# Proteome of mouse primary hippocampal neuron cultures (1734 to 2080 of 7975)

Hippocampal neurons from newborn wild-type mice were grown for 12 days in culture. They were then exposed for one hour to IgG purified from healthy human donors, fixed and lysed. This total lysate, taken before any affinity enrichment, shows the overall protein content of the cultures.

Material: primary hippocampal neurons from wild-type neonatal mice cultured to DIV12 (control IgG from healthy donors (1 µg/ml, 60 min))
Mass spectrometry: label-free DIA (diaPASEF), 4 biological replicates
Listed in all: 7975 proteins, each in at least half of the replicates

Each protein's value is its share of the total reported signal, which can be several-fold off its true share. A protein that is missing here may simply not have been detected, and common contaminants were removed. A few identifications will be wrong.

Inactive hydroxysteroid dehydrogenase-like protein 1 (Hsdl1)  110 ppm
Alanyl-tRNA editing protein Aarsd1 (Aarsd1)  110 ppm
Alcohol dehydrogenase class-3 (Adh5)  110 ppm
SEC24 homolog B, COPII coat complex component (Sec24b)  110 ppm
Adipocyte plasma membrane-associated protein (Apmap)  110 ppm
Glucose-induced degradation protein 8 homolog (Gid8)  110 ppm
Coiled-coil domain-containing protein 22 (Ccdc22)  110 ppm
Myb-binding protein 1A (Mybbp1a)  110 ppm
Glutaryl-CoA dehydrogenase, mitochondrial (Gcdh)  110 ppm
Proline rich 36 (Prr36)  110 ppm
Metaxin-1 (Mtx1)  110 ppm
Inositol-trisphosphate 3-kinase A (Itpka)  110 ppm
RNA binding protein fox-1 homolog 1 (Rbfox1)  110 ppm
Sphingosine-1-phosphate lyase 1 (Sgpl1)  110 ppm
Vacuolar protein sorting-associated protein 16 homolog (Vps16)  110 ppm
Dynamin-2 (Dnm2)  110 ppm
COP9 signalosome complex subunit 5 (Cops5)  110 ppm
Thioredoxin reductase-like selenoprotein T (Selenot)  110 ppm
Fatty-acid amide hydrolase 1 (Faah)  110 ppm
Brefeldin A-inhibited guanine nucleotide-exchange protein 1 (Arfgef1)  110 ppm
Receptor expression-enhancing protein 1 (Reep1)  110 ppm
Protein phosphatase 1A (Ppm1a)  110 ppm
MOB-like protein phocein (Mob4)  110 ppm
Sorting nexin-5 (Snx5)  110 ppm
Microtubule cross-linking factor 2 (Mtcl2)  110 ppm
Ral GTPase-activating protein subunit alpha-1 (Ralgapa1)  110 ppm
Protein BUD31 homolog (Bud31)  110 ppm
Cullin-5 (Cul5)  110 ppm
NADH dehydrogenase [ubiquinone] 1 alpha subcomplex assembly factor 2 (Ndufaf2)  110 ppm
Phospholipase A-2-activating protein (Plaa)  110 ppm
Protein phosphatase 1H (Ppm1h)  110 ppm
Ataxin-2 (Atxn2)  110 ppm
WASH complex subunit 5 (Washc5)  110 ppm
GMP reductase 1 (Gmpr)  110 ppm
Translocon-associated protein subunit alpha (Ssr1)  110 ppm
Ubiquitin domain-containing protein UBFD1 (Ubfd1)  110 ppm
TBC1 domain family member 10B (Tbc1d10b)  110 ppm
U5 small nuclear ribonucleoprotein 200 kDa helicase (Snrnp200)  110 ppm
Large ribosomal subunit protein bL17m (Mrpl17)  110 ppm
G-protein-signaling modulator 1 (Gpsm1)  110 ppm
Methylcrotonoyl-CoA carboxylase subunit alpha, mitochondrial (Mccc1)  110 ppm
Stathmin-2 (Stmn2)  110 ppm
Mitochondrial-processing peptidase subunit beta (Pmpcb)  110 ppm
Xaa-Pro aminopeptidase 1 (Xpnpep1)  110 ppm
Putative hydrolase DDAH2 (Ddah2)  110 ppm
BMP/retinoic acid-inducible neural-specific protein 2 (Brinp2)  110 ppm
HECT domain E3 ubiquitin protein ligase 4 (Hectd4)  110 ppm
COP9 signalosome complex subunit 4 (Cops4)  110 ppm
Putative adenosylhomocysteinase 3 (Ahcyl2)  110 ppm
Receptor-type tyrosine-protein phosphatase epsilon (Ptpre)  110 ppm
[Pyruvate dehydrogenase [acetyl-transferring]]-phosphatase 1, mitochondrial (Pdp1)  110 ppm
Sortilin (Sort1)  110 ppm
ER membrane protein complex subunit 3 (Emc3)  110 ppm
Monofunctional C1-tetrahydrofolate synthase, mitochondrial (Mthfd1l)  110 ppm
Membrane-associated phosphatidylinositol transfer protein 1 (Pitpnm1)  110 ppm
FUN14 domain-containing protein 2 (Fundc2)  110 ppm
AP-1 complex subunit sigma-1A (Ap1s1)  110 ppm
Glutathione hydrolase 7 (Ggt7)  110 ppm
Copine-2 (Cpne2)  110 ppm
Target of Myb1 membrane trafficking protein (Tom1)  110 ppm
Phosphatidylinositol 4-kinase alpha (Pi4ka)  110 ppm
ER membrane protein complex subunit 2 (Emc2)  110 ppm
NHP2-like protein 1 (Snu13)  110 ppm
Rho GTPase-activating protein 39 (Arhgap39)  110 ppm
Polyadenylate-binding protein (Pabpc6)  110 ppm, detected in 2 of 4
SAFB-like transcription modulator (Sltm)  110 ppm
Serine/threonine-protein kinase mTOR (Mtor)  110 ppm
Inorganic pyrophosphatase 2, mitochondrial (Ppa2)  110 ppm
26S proteasome non-ATPase regulatory subunit 5 (Psmd5)  110 ppm
Phosphomannomutase 1 (Pmm1)  110 ppm
Protein SCAI (Scai)  110 ppm
Chondroitin sulfate proteoglycan 4 (Cspg4)  110 ppm
U4/U6 small nuclear ribonucleoprotein Prp4 (Prpf4)  110 ppm
Glycylpeptide N-tetradecanoyltransferase 1 (Nmt1)  110 ppm
Proteasome adapter and scaffold protein ECM29 (Ecpas)  110 ppm
Acid ceramidase (Asah1)  110 ppm
5'-AMP-activated protein kinase catalytic subunit alpha-1 (Prkaa1)  110 ppm
Serine/threonine-protein phosphatase 5 (Ppp5c)  110 ppm
26S proteasome non-ATPase regulatory subunit 9 (Psmd9)  110 ppm
Clustered mitochondria protein homolog (Cluh)  110 ppm
WD40 repeat-containing protein SMU1 (Smu1)  110 ppm
ADP-ribosylation factor 6 (Arf6)  110 ppm
Histone H1.1 (H1-1)  110 ppm
Carnitine O-palmitoyltransferase 2, mitochondrial (Cpt2)  110 ppm
Ferritin heavy chain (Fth1)  110 ppm
Leucine-rich repeat and immunoglobulin-like domain-containing nogo receptor-interacting protein 1 (Lingo1)  110 ppm
LETM1 domain-containing protein 1 (Letmd1)  110 ppm
Serine/threonine-protein kinase TAO1 (Taok1)  110 ppm
Ras suppressor protein 1 (Rsu1)  110 ppm
Beta-arrestin-1 (Arrb1)  110 ppm
Protein PALS2 (Pals2)  110 ppm
COP9 signalosome complex subunit 8 (Cops8)  110 ppm
Developmentally-regulated GTP-binding protein 2 (Drg2)  110 ppm
Myosin VC (Myo5c)  110 ppm
Ephexin-1 (Ngef)  110 ppm
Sorbin and SH3 domain-containing protein 1 (Sorbs1)  110 ppm
Receptor-type tyrosine-protein phosphatase gamma (Ptprg)  100 ppm
Transmembrane protein 254 (Tmem254)  100 ppm
Long-chain-fatty-acid--CoA ligase 1 (Acsl1)  100 ppm
Scaffold protein ILK (Ilk)  100 ppm
Ubiquitin conjugation factor E4 B (Ube4b)  100 ppm
Oxysterol-binding protein-related protein 11 (Osbpl11)  100 ppm
Dolichyl-diphosphooligosaccharide--protein glycosyltransferase subunit STT3A (Stt3a)  100 ppm
ELAV-like protein 3 (Elavl3)  100 ppm
Vacuolar protein sorting-associated protein 52 homolog (Vps52)  100 ppm
Glutaredoxin-1 (Glrx)  100 ppm
eIF5-mimic protein 1 (Bzw2)  100 ppm
E3 ubiquitin-protein ligase RBX1 (Rbx1)  100 ppm
Serine/threonine-protein phosphatase 6 catalytic subunit (Ppp6c)  100 ppm
Sacsin (Sacs)  100 ppm
Tumor protein p63-regulated gene 1-like protein (Tprg1l)  100 ppm
Sphingosine 1-phosphate receptor 1 (S1pr1)  100 ppm
Rap guanine nucleotide exchange factor 2 (Rapgef2)  100 ppm
SWI/SNF complex subunit SMARCC2 (Smarcc2)  100 ppm
Transportin-1 (Tnpo1)  100 ppm
Ras-related protein Rab-18 (Rab18)  100 ppm
Apoptotic chromatin condensation inducer in the nucleus (Acin1)  100 ppm
SWI/SNF-related matrix-associated actin-dependent regulator of chromatin subfamily A member 5 (Smarca5)  100 ppm
Mesoderm-specific transcript protein (Mest)  100 ppm
WD repeat-containing protein 91 (Wdr91)  100 ppm
Coatomer subunit beta' (Copb2)  100 ppm
GTP-binding protein Di-Ras2 (Diras2)  100 ppm
Peptidyl-glycine alpha-amidating monooxygenase (Pam)  100 ppm
Protein SET (Set)  100 ppm
Thioredoxin reductase 1, cytoplasmic (Txnrd1)  100 ppm
Glutamate--cysteine ligase catalytic subunit (Gclc)  100 ppm
Moesin (Msn)  100 ppm
Protein transport protein Sec61 subunit alpha isoform 2 (Sec61a2)  100 ppm
Eukaryotic translation initiation factor 5B (Eif5b)  100 ppm
14 kDa phosphohistidine phosphatase (Phpt1)  100 ppm
Sorcin (Sri)  100 ppm
Serine/threonine-protein kinase MRCK beta (Cdc42bpb)  100 ppm
Neurexin-2 (Nrxn2)  100 ppm
Signal transducing adapter molecule 1 (Stam)  100 ppm
Sodium/potassium-transporting ATPase subunit alpha-4 (Atp1a4)  100 ppm
Dedicator of cytokinesis protein 4 (Dock4)  100 ppm
CUGBP Elav-like family member 1 (Celf1)  100 ppm
NADH dehydrogenase [ubiquinone] 1 alpha subcomplex subunit 11 (Ndufa11)  100 ppm
NudC domain-containing protein 3 (Nudcd3)  100 ppm
Teneurin-4 (Tenm4)  100 ppm
WAS/WASL-interacting protein family member 3 (Wipf3)  100 ppm
28 kDa heat- and acid-stable phosphoprotein (Pdap1)  100 ppm
Serum paraoxonase/arylesterase 2 (Pon2)  100 ppm
N-acetylneuraminate-9-phosphate synthase (Nans)  100 ppm
Rab3 GTPase-activating protein non-catalytic subunit (Rab3gap2)  100 ppm
Squalene synthase (Fdft1)  100 ppm
Elongation factor G, mitochondrial (Gfm1)  100 ppm
Integrin alpha-V (Itgav)  100 ppm
Dystroglycan 1 (Dag1)  100 ppm
Mevalonate kinase (Mvk)  100 ppm
Aldehyde dehydrogenase family 3 member A2 (Aldh3a2)  100 ppm
Serine/threonine-protein kinase BRSK2 (Brsk2)  100 ppm
Voltage-dependent calcium channel subunit alpha-2/delta-3 (Cacna2d3)  100 ppm
Serine/threonine-protein kinase 25 (Stk25)  100 ppm
Plexin-A2 (Plxna2)  100 ppm
Receptor-type tyrosine-protein phosphatase N2 (Ptprn2)  100 ppm
S-phase kinase-associated protein 1 (Skp1)  100 ppm
Ecotropic viral integration site 5 like (Evi5l)  100 ppm
PDZ and LIM domain protein 5 (Pdlim5)  100 ppm
Dystonin (Dst)  100 ppm
N-acetyl-D-glucosamine kinase (Nagk)  100 ppm
BTB/POZ domain-containing protein 8 (Btbd8)  100 ppm
Protein unc-13 homolog A (Unc13a)  100 ppm
Actin-related protein 3B (Actr3b)  100 ppm
CLIP-associating protein 1 (Clasp1)  100 ppm
DNA damage-binding protein 1 (Ddb1)  100 ppm
COP9 signalosome complex subunit 6 (Cops6)  100 ppm
GMP synthase [glutamine-hydrolyzing] (Gmps)  100 ppm
Immunoglobulin superfamily member 8 (Igsf8)  100 ppm
Exocyst complex component 7 (Exoc7)  100 ppm
Attractin (Atrn)  100 ppm
Renin receptor (Atp6ap2)  100 ppm
Dol-P-Glc:Glc(2)Man(9)GlcNAc(2)-PP-Dol alpha-1,2-glucosyltransferase (Alg10b)  100 ppm
E3 ubiquitin-protein ligase HUWE1 (Huwe1)  100 ppm
Lethal(2) giant larvae protein homolog 1 (Llgl1)  100 ppm
Gelsolin (Gsn)  100 ppm
Glia maturation factor beta (Gmfb)  99 ppm
Large ribosomal subunit protein mL37 (Mrpl37)  99 ppm
Small ribosomal subunit protein mS22 (Mrps22)  99 ppm
Vesicle transport protein GOT1B (Golt1b)  99 ppm
Tumor protein D52 (Tpd52)  99 ppm
La-related protein 1 (Larp1)  99 ppm
Fibronectin type III and SPRY domain-containing protein 1 (Fsd1)  99 ppm
Eukaryotic translation initiation factor 3 subunit D (Eif3d)  99 ppm
Large ribosomal subunit protein eL34 (Rpl34)  99 ppm
Ubiquitin carboxyl-terminal hydrolase 7 (Usp7)  99 ppm
Large ribosomal subunit protein bL9m (Mrpl9)  99 ppm
AP-1 complex subunit beta-1 (Ap1b1)  99 ppm
Dystrophin (Dmd)  99 ppm
Immunoglobulin superfamily containing leucine-rich repeat protein 2 (Islr2)  99 ppm
Medium-chain acyl-CoA ligase ACSF2, mitochondrial (Acsf2)  99 ppm
Exocyst complex component 6 (Exoc6)  99 ppm
Leucine-rich repeat-containing protein 4B (Lrrc4b)  99 ppm
CUGBP Elav-like family member 4 (Celf4)  99 ppm
Large ribosomal subunit protein mL53 (Mrpl53)  99 ppm
Glycylpeptide N-tetradecanoyltransferase 2 (Nmt2)  98 ppm
Small ribosomal subunit protein mS31 (Mrps31)  98 ppm
Disintegrin and metalloproteinase domain-containing protein 11 (Adam11)  98 ppm
RasGAP-activating-like protein 1 (Rasal1)  98 ppm
Voltage-dependent R-type calcium channel subunit alpha-1E (Cacna1e)  98 ppm
Hsp90 co-chaperone Cdc37 (Cdc37)  98 ppm
Proliferating cell nuclear antigen (Pcna)  98 ppm
Methylosome protein WDR77 (Wdr77)  98 ppm
Methylglutaconyl-CoA hydratase, mitochondrial (Auh)  98 ppm
Cell division cycle and apoptosis regulator protein 1 (Ccar1)  98 ppm
SLIT-ROBO Rho GTPase-activating protein 1 (Srgap1)  98 ppm
ADP-ribosylation factor GTPase-activating protein 1 (Arfgap1)  98 ppm
Phospholipid phosphatase-related protein type 3 (Plppr3)  98 ppm
Exocyst complex component 3 (Exoc3)  98 ppm
DBIRD complex subunit ZNF326 (Znf326)  98 ppm
Catechol O-methyltransferase (Comt)  97 ppm
Isochorismatase domain-containing protein 2A (Isoc2a)  97 ppm
General transcription factor II-I (Gtf2i)  97 ppm
DNA topoisomerase 1 (Top1)  97 ppm
Prelamin-A/C (Lmna)  97 ppm
Threonine--tRNA ligase 2, cytoplasmic (Tars3)  97 ppm
Nectin-1 (Nectin1)  97 ppm
Metastasis-associated protein MTA2 (Mta2)  97 ppm
RNA binding motif protein, X-linked-like-1 (Rbmxl1)  97 ppm
Mannose-1-phosphate guanylyltransferase catalytic subunit beta (Gmppb)  97 ppm
ATP-dependent zinc metalloprotease YME1L1 (Yme1l1)  97 ppm
CTP synthase 1 (Ctps1)  97 ppm
Receptor expression-enhancing protein 2 (Reep2)  96 ppm
Protein TANC2 (Tanc2)  96 ppm
COX assembly mitochondrial protein homolog (Cmc1)  96 ppm
Pyridoxal kinase (Pdxk)  96 ppm
Histone H2B type 3-B (H2bc26/H2bu2)  96 ppm
Large ribosomal subunit protein bL28m (Mrpl28)  96 ppm
NAD kinase 2, mitochondrial (Nadk2)  96 ppm
NAD(P)H-hydrate epimerase (Naxe)  96 ppm
Calmodulin-regulated spectrin-associated protein 3 (Camsap3)  96 ppm
VPS10 domain-containing receptor SorCS2 (Sorcs2)  96 ppm
RuvB-like 2 (Ruvbl2)  96 ppm
Protein lin-7 homolog C (Lin7c)  96 ppm
Lamin-B2 (Lmnb2)  96 ppm
Enoyl-CoA delta isomerase 2 (Eci2)  96 ppm
Guanine nucleotide-binding protein G(I)/G(S)/G(O) subunit gamma-7 (Gng7)  95 ppm
Rab11 family-interacting protein 5 (Rab11fip5)  95 ppm
Metabotropic glutamate receptor 5 (Grm5)  95 ppm
Guanine nucleotide-binding protein G(I)/G(S)/G(O) subunit gamma-12 (Gng12)  95 ppm
Phosphatidate cytidylyltransferase 2 (Cds2)  95 ppm
Contactin-associated protein 1 (Cntnap1)  95 ppm
Protein furry homolog (Fry)  95 ppm
182 kDa tankyrase-1-binding protein (Tnks1bp1)  95 ppm
Clathrin interactor 1 (Clint1)  95 ppm
ERO1-like protein alpha (Ero1a)  95 ppm
Triokinase/FMN cyclase (Tkfc)  95 ppm
Glypican-6 (Gpc6)  95 ppm
Disco interacting protein 2 homolog C (Dip2c)  95 ppm
Zinc transporter ZIP10 (Slc39a10)  95 ppm
ATP-dependent Clp protease proteolytic subunit, mitochondrial (Clpp)  95 ppm
Ryanodine receptor 2 (Ryr2)  95 ppm
Band 4.1-like protein 2 (Epb41l2)  95 ppm
Proteasome activator complex subunit 1 (Psme1)  95 ppm
Inositol monophosphatase 1 (Impa1)  94 ppm
Prefoldin subunit 6 (Pfdn6)  94 ppm
Syntaxin-binding protein 5 (Stxbp5)  94 ppm
Large ribosomal subunit protein mL41 (Mrpl41)  94 ppm
Double-stranded RNA-binding protein Staufen homolog 1 (Stau1)  94 ppm
Inositol polyphosphate 1-phosphatase (Inpp1)  94 ppm
GTP-binding protein 1 (Gtpbp1)  94 ppm
Kinesin-associated protein 3 (Kifap3)  94 ppm
Integrin beta-1 (Itgb1)  94 ppm
Mitochondrial import receptor subunit TOM40 homolog (Tomm40)  94 ppm
Exportin-5 (Xpo5)  94 ppm
Cell cycle control protein 50A (Tmem30a)  94 ppm
Glutamate receptor ionotropic, NMDA 2B (Grin2b)  93 ppm
N-alpha-acetyltransferase 35, NatC auxiliary subunit (Naa35)  93 ppm
Deaminated glutathione amidase (Nit1)  93 ppm
Glycerophosphodiester phosphodiesterase 1 (Gde1)  93 ppm
Transportin-3 (Tnpo3)  93 ppm
E3 ubiquitin-protein ligase TRIP12 (Trip12)  93 ppm
Echinoderm microtubule-associated protein-like 4 (Eml4)  93 ppm
Centrosomal protein of 170 kDa protein B (Cep170b)  93 ppm
Amyloid beta precursor protein binding family B member 1 (Apbb1)  93 ppm
Trafficking protein particle complex subunit 3 (Trappc3)  93 ppm
Hippocalcin-like protein 4 (Hpcal4)  93 ppm
Splicing factor 3B subunit 5 (Sf3b5)  93 ppm
Small nuclear ribonucleoprotein F (Snrpf)  93 ppm
Glutamate receptor ionotropic, NMDA 1 (Grin1)  93 ppm
Bcl-2-like protein 13 (Bcl2l13)  93 ppm
NADH dehydrogenase [ubiquinone] 1 alpha subcomplex subunit 1 (Ndufa1)  92 ppm
Mitochondrial import inner membrane translocase subunit Tim29 (Timm29)  92 ppm
SR-related and CTD-associated factor 4 (Scaf4)  92 ppm
PH and SEC7 domain-containing protein 1 (Psd)  92 ppm
NAD-dependent protein deacetylase sirtuin-2 (Sirt2)  92 ppm
Ubiquitin carboxyl-terminal hydrolase isozyme L3 (Uchl3)  92 ppm
Splicing factor 3A subunit 1 (Sf3a1)  92 ppm
Disks large-associated protein 4 (Dlgap4)  92 ppm
PRKCA-binding protein (Pick1)  92 ppm
Cyclin-Y (Ccny)  92 ppm
Signal peptide peptidase (Hm13)  92 ppm
Immunity-related GTPase family Q protein (Irgq)  92 ppm
Hsp70-binding protein 1 (Hspbp1)  92 ppm
SH3 and multiple ankyrin repeat domains protein 2 (Shank2)  92 ppm
Hydroxyacid-oxoacid transhydrogenase, mitochondrial (Adhfe1)  92 ppm
DGAT1/2-independent enzyme synthesizing storage lipids (Tmem68)  92 ppm
Dedicator of cytokinesis protein 9 (Dock9)  92 ppm
Protein FAM98B (Fam98b)  91 ppm
Polypyrimidine tract-binding protein 1 (Ptbp1)  91 ppm
5'-nucleotidase domain containing 2 (Nt5dc2)  91 ppm
Phosphatidate cytidylyltransferase, mitochondrial (Tamm41)  91 ppm
Peptidyl-prolyl cis-trans isomerase FKBP2 (Fkbp2)  91 ppm
Histidine--tRNA ligase, cytoplasmic (Hars1)  91 ppm
Neurofibromin (Nf1)  91 ppm
NADH-ubiquinone oxidoreductase chain 5 (Mtnd5)  91 ppm
Mitochondrial import inner membrane translocase subunit Tim10 B (Timm10b)  91 ppm
Delta(24)-sterol reductase (Dhcr24)  91 ppm
Pinin (Pnn)  91 ppm
cAMP-dependent protein kinase type II-alpha regulatory subunit (Prkar2a)  90 ppm
Guanine nucleotide-binding protein G(I)/G(S)/G(O) subunit gamma-5 (Gng5)  90 ppm
NCK-interacting protein with SH3 domain (Nckipsd)  90 ppm
Enoyl-CoA delta isomerase 1, mitochondrial (Eci1)  90 ppm
Protein EFR3 homolog B (Efr3b)  90 ppm
BolA-like protein 2 (Bola2)  90 ppm
Adenosine kinase (Adk)  90 ppm
E3 ubiquitin-protein ligase NEDD4-like (Nedd4l)  90 ppm
Receptor-type tyrosine-protein phosphatase zeta (Ptprz1)  90 ppm
Probable E3 ubiquitin-protein ligase DTX3 (Dtx3)  90 ppm
Sorbin and SH3 domain-containing protein 2 (Sorbs2)  90 ppm
E3 ubiquitin-protein ligase HECTD1 (Hectd1)  90 ppm
Nuclear receptor-binding protein 2 (Nrbp2)  90 ppm
Striatin-3 (Strn3)  90 ppm
Sulfotransferase 4A1 (Sult4a1)  90 ppm
Phosphatidylserine lipase ABHD16A (Abhd16a)  89 ppm
Pyruvate dehydrogenase phosphatase regulatory subunit, mitochondrial (Pdpr)  89 ppm
Proline-, glutamic acid- and leucine-rich protein 1 (Pelp1)  89 ppm
Vesicular integral-membrane protein VIP36 (Lman2)  89 ppm
Stromal interaction molecule 1 (Stim1)  89 ppm
1-acyl-sn-glycerol-3-phosphate acyltransferase alpha (Agpat1)  89 ppm
Gamma-aminobutyric acid receptor subunit gamma-2 (Gabrg2)  89 ppm
Translation initiation factor eIF2B subunit gamma (Eif2b3)  89 ppm
Saccharopine dehydrogenase-like oxidoreductase (Sccpdh)  89 ppm
Vinculin (Vcl)  89 ppm
Transmembrane protein 178B (Tmem178b)  89 ppm
Ubiquitin carboxyl-terminal hydrolase 24 (Usp24)  89 ppm
H(+)/Cl(-) exchange transporter 4 (Clcn4)  89 ppm
MYG1 exonuclease (Myg1)  88 ppm
Syntaphilin (Snph)  88 ppm
Glycerol-3-phosphate dehydrogenase [NAD(+)], cytoplasmic (Gpd1)  88 ppm
F-box only protein 2 (Fbxo2)  88 ppm
Ras-related protein Rab-39B (Rab39b)  88 ppm
Protein FAM98A (Fam98a)  88 ppm
Zinc finger and BTB domain-containing protein 18 (Zbtb18)  88 ppm
Ragulator complex protein LAMTOR3 (Lamtor3)  88 ppm
Rho guanine nucleotide exchange factor 12 (Arhgef12)  88 ppm
Phytanoyl-CoA hydroxylase-interacting protein (Phyhip)  88 ppm